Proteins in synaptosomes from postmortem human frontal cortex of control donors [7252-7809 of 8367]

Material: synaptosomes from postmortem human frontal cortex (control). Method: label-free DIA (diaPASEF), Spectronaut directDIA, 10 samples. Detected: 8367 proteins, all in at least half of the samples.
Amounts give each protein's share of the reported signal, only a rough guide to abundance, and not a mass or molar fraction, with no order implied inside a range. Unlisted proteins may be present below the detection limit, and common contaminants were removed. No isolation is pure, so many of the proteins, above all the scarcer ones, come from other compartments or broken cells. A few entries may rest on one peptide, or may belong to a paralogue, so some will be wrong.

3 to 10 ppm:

ABCC1
ACADL
AFAP1
AKAP13
AKAP6
ALG12
ANAPC15
ANO4
ANOS1
AP1AR
AP5S1
ARHGEF10
ARID4B
ASB6
ATF2
ATG4C
ATP13A4
B3GALNT1
BACC1
BCL2
BICD2
BMPR1B
BOD1L1
BRAT1
BTBD9
BTG3
BYSL
C1R
C22orf39
C3orf38
C9
CBX1
CCDC28B
CCN1
CCPG1
CDH12
CEP131
CEP68
CES2
CFAP418
CIB1
CLN3
CNOT11
CRB2
CSDC2
CSTF3
CTCF
DCP1B
DENND3
DGCR2
DHX38
DLC1
DNAJC17
DNAJC25
DTX3L
ELFN1
ENGASE
ENPP2
EPN3
ESPN
FAM168A
FCHSD1
FEM1B
FHIP2B
FOXK2
FRS3
FTSJ1
FYB1
FZD8
GAREM1
GMIP
GNE
GORASP1
GRK3
GRM8
GRWD1
GTF3C5
HDAC8
HEATR6
HGSNAT
HHIP
IFNGR1
IFT74
IQCE
IRF3
ITFG2
ITGA1
ITGB3
IVNS1ABP
JAG2
KCNJ6
KCTD13
KCTD5
KLHDC8B
LEPROTL1
LGMN
LIMD2
LIN54
LMNB1
LSM11
LXN
MANEAL
MCMBP
MEN1
MIF4GD
MOSPD1
MRPL36
MSI1
MTTP
MXRA7
MYO1F
NADK
NANP
NBR1
NCOA1
NFATC2IP
NFIC
NICN1
NME6
NOP2
NRG2
NUCB2
NUP50
NXPH3
OMA1
OPRD1
OSBPL5
OTUD5
OXLD1
PARP4
PET100
PHLPP1
PIEZO1
PIGQ
PLBD1
PLEKHH3
PLEKHM3
PMS2
POGLUT3
PPFIBP2
PPP4R1
PPWD1
PROS1
PRP4K
PRPF40B
PSMG2
PTGIS
PTPDC1
PTPN12
PTPRM
PVALB
PYCARD
QTRT2
RAB36
RARRES2
RBM15
RBM4B
RCHY1
RCSD1
RMDN2
RPP40
RRAGB
RRM1
RSPO2
RSRC2
RWDD2A
SCGN
SDHAF4
SDS
SERGEF
SFN
SHROOM1
SLC10A4
SLC16A10
SLC20A1
SLC27A3
SLC35E1
SLC43A3
SLC4A7
SNRNP27
SPHKAP
SPPL2A
SREK1
SUN2
SYT9
TANC1
TBC1D9
TCEAL1
TEPSIN
TERF2
TLCD3B
TMEM120B
TRABD
TRAF7
TRIM37
TRMT2A
TSPAN33
TSR1
TSR3
TTC38
TTI1
TYW5
UNC5B
VAV1
VIP
XPO4
ZFP36L1
ZNF579
ZNFX1
ZNG1A

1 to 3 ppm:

ABCG1
ACSBG2
ACSM5
AGPAT2
AKAP8L
AKR1C2
AKT2
ALAS1
ALG13
AMD1
ANAPC5
ANKRD13A
ANKRD65
AOAH
AP5Z1
APAF1
APH1B
APOA2
ARNT2
ASH2L
ATN1
ATP23
AXL
B9D2
BAZ1B
BID
BRI3
BRIX1
BTBD1
C2orf76
C9orf78
CA13
CACNA1C
CACUL1
CAMKMT
CAMTA2
CANT1
CARMIL3
CASP1
CASP9
CASTOR1
CCDC77
CCDC88B
CCDC92B
CCKBR
CCSER2
CCT6B
CD84
CDC123
CDC26
CDK11B
CDKN2C
CEP112
CERK
CFHR1
CHAMP1
CHD2
CHKA
CHRDL1
CLN5
CMTM6
CNIH3
CRABP2
CRLF3
CRTC2
CSPG4
CTBS
CTSS
CTSV
CTU1
CYB561D2
CYB5D2
DDX20
DDX60
DENND6A
DIDO1
DIS3
DNAJC12
DNAJC28
DPY19L3
DUSP19
DYNC2I2
ECE1
EIF1AD
ENC1
EP400
ETNK1
EXOSC8
EXOSC9
FA2H
FAM168B
FBLL1
FBLN2
FBXL17
FBXO17
FBXW7
FGFR1
FHOD3
FMNL3
FRMPD3
FRMPD4
FRS2
GAL3ST4
GAREM2
GBP2
GDF5-AS1
GJB2
GKAP1
GLE1
GPLD1
GPR151
GRB14
GSTCD
HAT1
HCLS1
HCN4
HDAC1
HELZ
HFE
HLA-DPA1
HMCES
HMGN3
HOMER3
HPS3
HPS5
HRH1
HYPK
ICOSLG
IFI16
IFT172
IFT70A
IGKV1-17
IGKV2-40/IGKV2D-40
IGLV7-46/IGLV7-43
IL36G
INPP5B
IRAG2
ITGA5
ITPRID2
JMJD7
KANK1
KDM1A
KDM3B
KIF1C
KLHDC4
LAMB1
LAMC1
LARP4
LDB1
LHFPL6
LIPT1
LRCH3
LTBP3
LYPD6
LZTS2
MAK16
MAP3K3
MATN2
MBD3
MDC1
MEAF6
MEGF10
METAP1D
METTL14
METTL5
MGAT4A
MID2
MINDY4
MT1X
MTG2
NAA40
NABP1/NABP2
NAT10
NAV2
NEK4
NELL1
NHLRC1
NHLRC3
NOSIP
NOTCH1
NPY1R
NTAN1
NTN1
NUP107
NUP188
NXPH2
OCLN
OLIG2
PAG1
PAQR9
PARD3B
PBX1
PCMTD1
PCOLCE
PDE7B
PDK4
PEX19
PEX26
PHF1
PIP5K1B
PLAT
PLAUR
PLCG2
PLD1
PLEK
PLPPR3
PLS1
POLR3D
POLR3F
POP1
PPCDC
PPP1R3G
PPP4R2
PPP4R3A
PRRC2B
PSMB10
PSME4
PTS
PUS7
PYURF
RAC2
RADIL
RAI14
RASA3
RASD1
RAVER1
RBFOX2
RBM26
RC3H1
RCCD1
RECK
RFFL
RFX5
RGS3
RINL
RIT1
RNASE6
RNF166
RNF216
RPAP2
RPE
RPP38
RPRD2
RRP1B
RRP8
RRS1
RUSC2
SAMD4A
SAP30BP
SASH3
SCARA3
SDHAF2
SDK1
SEC14L5
SELENOM
SEMA6D
SESN2
SF3B5
SGK3
SH3RF3
SHROOM2
SLC25A35
SLC26A11
SLC29A2
SLC35A3
SLC6A12
SLCO2B1
SLIT3
SMIM10L3
SMYD2
SNX19
SPNS2
SSH1
ST3GAL5
STOML1
SUGP1
SURF6
SYAP1
SYMPK
TAB2
TACR1
TAF8
TBKBP1
TES
THNSL2
THOC2
THOC6
TLE3
TLR3
TMED3
TMEM161A
TNFAIP8L2
TPGS2
TPK1
TRIM14
TRIM22
TRMT1L
TRMT6
TRMT61A
TRO
TRPM2
TSPAN18
TSPAN5
TTBK2
TTC39A
TUFT1
TXNDC16
UBA7
UEVLD
UGT8
UMODL1
UNC5D
USF2
USP2
VANGL2
VASH1
VCPKMT
VHL
VLDLR
VSTM4
VWA1
WAS
WDR12
WDR18
WDR70
WHR1
WIF1
WIPI1
WNT5A/WNT5B
XPO5
XPO6
YIF1A
YLPM1
YPEL1/YPEL2
ZC3H12C
ZC3H14
ZC3H4
ZCCHC3
ZDHHC9
ZGPAT
ZMAT3
ZMYND8
ZNF185
ZNF414
ZNF746
ZRANB1
ZSCAN26
ZSCAN9/ZNF623/ZNF397/…